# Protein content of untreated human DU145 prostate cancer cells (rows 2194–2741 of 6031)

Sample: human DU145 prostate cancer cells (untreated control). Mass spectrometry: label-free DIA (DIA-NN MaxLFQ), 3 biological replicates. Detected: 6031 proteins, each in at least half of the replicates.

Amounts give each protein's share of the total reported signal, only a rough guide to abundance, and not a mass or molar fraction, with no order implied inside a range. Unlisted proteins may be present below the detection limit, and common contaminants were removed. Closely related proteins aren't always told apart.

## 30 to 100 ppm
  AAK1
  AARS2
  AARSD1
  AATF
  ABCB6
  ABCD3
  ABR
  ABRAXAS2
  ACP2
  ACYP1
  ADPRS
  AFAP1
  AGFG1
  AGL
  AGRN
  AK4
  AKAP12
  ALDH4A1
  ALDH5A1
  ALG5
  ALG8
  AMFR
  AMPD2
  AP1S1
  AQR
  ARFGEF2
  ARHGAP17
  ARHGAP29
  ARIH1
  ARL2BP
  ARRB2
  ASAH1
  ASCC3
  ATG3
  ATP6V1G1
  ATP6V1H
  ATXN2
  AXL
  B4GALT1
  BABAM2
  BACC1
  BAIAP2L1
  BCAM
  BICD2
  BIN3
  BMS1
  BPNT2
  BRI3BP
  BTF3L4
  BUD31
  C5orf22
  CAVIN2
  CBX1
  CC2D1A
  CCDC47
  CCNK
  CCS
  CD46
  CD59
  CD81
  CDA
  CDC123
  CDC20
  CDC23
  CDC27
  CDC34
  CDH1
  CDK17
  CDK5RAP3
  CEBPZ
  CELF1
  CEMIP2
  CGGBP1
  CHLSN
  CHMP1A
  CHMP7
  CHUK
  CIT
  CKMT1A
  CKS1B
  CLDN1
  CLIP1
  CLP1
  CLPP
  CLPTM1L
  CMTR1
  CNOT7
  COMMD2
  COMTD1
  COX6B1
  CPSF1
  CRAT
  CSTF1
  CSTF2/CSTF2T
  CTR9
  CTSZ
  CUL2
  CUL5
  CWC22
  DAPK3
  DCUN1D1
  DCXR
  DDRGK1
  DDX3Y
  DDX49
  DDX55
  DFFA
  DHPS
  DHRS7
  DHX38
  DIDO1
  DIMT1
  DIS3
  DKC1
  DNAJB6
  DNAJC13
  DNMBP
  DPF2
  DSP
  DYNC1I2
  ECHDC1
  ECI2
  EED
  EI24
  EIF1
  EIF2AK4
  EIF2B2
  EIF2B4
  EIF2B5
  ELMO2
  EMP3
  ENO2
  ENOPH1
  EPS15L1
  ERC1
  ERH
  ERI1
  ERLIN2
  EXOC2
  EXOSC1
  EXOSC8
  FAF1
  FAM241B
  FBLIM1
  FHOD1
  FTO
  G6PC3
  GAA
  GALK2
  GALNT7
  GATAD2B
  GATD3
  GCA
  GEMIN4
  GEMIN5
  GINS4
  GLB1
  GMPPA
  GNL2
  GOLIM4
  GOSR1
  GPATCH4
  GPC1
  GPR89A/GPR89B
  GSK3A
  GTF2E1
  GTF3C4
  GTF3C5
  H1-10
  HACD2
  HCFC2
  HDDC2
  HDGFL2
  HEATR5A
  HERC2
  HEXB
  HIBCH
  HLCS
  HMBS
  HMOX2
  HNRNPLL
  HTRA2
  IAH1
  IDH3B
  IFT25
  IFT27
  ILVBL
  IMP4
  IMPDH1
  INPP5F
  INTS11
  IPO11
  IPO8
  IRF2BPL
  ISG15
  IST1
  ITGAV
  ITPK1
  ITSN2
  IVD
  IVNS1ABP
  KDELR3
  KDM3B
  KIF11
  KIF2C
  KIF4A
  KLC1
  KNTC1
  L1RE1
  L3HYPDH
  LAMTOR3
  LARS2
  LDLR
  LEO1
  LONRF2
  LPCAT3
  LPCAT4
  LRPAP1
  LRRFIP1
  LSM14A
  LSM14B
  LSM8
  LSR
  LYN
  MACROH2A1
  MAK16
  MAP2K3
  MAP3K20
  MAP4K5
  MAP7D1
  MAPK14
  MARCHF5
  MCL1
  MCM3AP
  MED15
  MESD
  MGAT1
  MIA3
  MIEN1
  MMUT
  MON2
  MPI
  MPST
  MRE11
  MRI1
  MRM1
  MRPL1
  MRPL10
  MRPL11
  MRPL12
  MRPL17
  MRPL38
  MRPL41
  MRPL46
  MRPL49
  MRPS22
  MRPS25
  MT-CYB
  MTA3
  MTCH1
  MTOR
  MTX1
  MTX2
  MVB12A
  MYH10
  NAA10
  NAA20
  NAA35
  NAPA
  NARS2
  NCAPH
  NCDN
  NCOA5
  NDUFA12
  NDUFA6
  NDUFAF7
  NDUFB11
  NECAP2
  NECTIN2
  NEDD4L
  NELFE
  NENF
  NES
  NF2
  NFU1
  NHLRC2
  NIBAN1
  NIF3L1
  NMD3
  NOC4L
  NOP14
  NOSIP
  NPC2
  NPTN
  NR3C1
  NRBP1
  NRM
  NUBP1
  NUBP2
  NUDCD3
  NUP35
  NUP58
  NUP88
  OAS3
  OGA
  OGFR
  OPA1
  ORMDL2/ORMDL1
  OSBPL8
  OSTC
  OTUD6B
  PALLD
  PAPOLA
  PAWR
  PCYT2
  PDE6D
  PDF
  PDXDC1
  PEF1
  PELO
  PFDN5
  PFDN6
  PHAX
  PHLDA2
  PIGS
  PIGT
  PKN2
  PKP3
  PLIN2
  PLOD1
  PNN
  POLR1A
  POLR1D
  POLR2B
  POLR2H
  POLR3C
  POP1
  PPCS
  PPIC
  PPIF
  PPIH
  PPM1A
  PPP1R10
  PPP1R14B
  PPP4R3B/PPP4R3A
  PPWD1
  PRC1
  PRKACG
  PRPS2
  PRRC1
  PSMB9
  PSMG3
  PTBP2
  PTER
  PTPN23
  PTRHD1
  PUM1
  PUM2
  PYCR2
  PYCR3
  RAB11FIP1
  RAB23
  RAB32
  RAB3A
  RAB6A
  RAB8B
  RABGAP1
  RAD50
  RAI14
  RALY
  RANBP9
  RASA1
  RBM10
  RBM12B
  RBM15
  RBM17
  RBM27
  RBM42
  RCC1L
  RFC1
  RFC3
  RFT1
  RHOB
  RHOT2
  RIPK1
  RMDN3
  RNF20
  RPA3
  RPE
  RPP25L
  RPP40
  RPRD2
  RPS15
  RRAGB/RRAGA
  RRP9
  RTCA
  RTF1
  RUFY1
  SAP30BP
  SCAMP1
  SCAMP2
  SCAMP4
  SCD
  SCRIB
  SCRN2
  SCYL1
  SDF2L1
  SDF4
  SEC24A
  SEC24B
  SEL1L
  SEPHS1
  SEPTIN8
  SERPINB9
  SHCBP1
  SHOC2
  SHTN1
  SKIC3
  SLBP
  SLC16A1
  SLC19A1
  SLC25A22
  SLC25A40
  SLC29A1
  SLC30A7
  SLC7A1
  SLFN11
  SLTM
  SLX9
  SMAP1
  SMARCB1
  SMARCC1
  SMARCC2
  SMARCE1
  SMC5
  SMC6
  SMIM20
  SMNDC1
  SMPD4
  SMYD3
  SNAP29
  SNAPIN
  SNRPB2
  SNU13
  SNX9
  SPRYD4
  SPRYD7
  SREK1
  SRPRA
  SSH3
  STAM
  STAMBP
  STARD3NL
  STOM
  STUB1
  STX12
  STX5
  STXBP2
  SUPV3L1
  SYNE2
  TACC3
  TACO1
  TAF9B
  TAGLN
  TAP2
  TAPBP
  TATDN1
  TAX1BP1
  TBC1D5
  TBCC
  TBCE
  TBL1X/TBL1XR1
  TBL1XR1
  TFB2M
  THOC6
  THYN1
  TIMELESS
  TIMM13
  TMED5
  TMED7
  TMEM126A
  TMEM205
  TMEM41A
  TMEM43
  TMEM87A
  TNFRSF10B
  TNPO2
  TOMM20
  TPMT
  TRADD
  TRAPPC4
  TRIM16
  TRIM47
  TRMT10C
  TRMT1L
  TRMT2A
  TRMT6
  TRMT61A
  TSG101
  TSPYL1
  TST
  TTC4
  TUBGCP4
  UBAC2
  UBAP1
  UBE2A
  UBE2H
  UBE2L6
  UBE2O
  UBE2R2
  UBE3A
  UBE4A
  UBE4B
  UBL5
  UBQLN1
  UBXN4
  UBXN7
  USP15
  USP24
  UTP14A
  UTP25
  UTP3
  UTRN
  UXT
  VCPIP1
  VPS18
  VPS45
  VPS4A
  VPS4B
  WAPL
  WASF2
  WASL
  WBP11
  WDR11
  WDR12
  WDR26
  WDR6
  WDR70
  WDR82
  WFS1
  WIPI2
  XAB2
  YIPF4
  YME1L1
  YY1
  ZCCHC8
  ZRANB2
  ZW10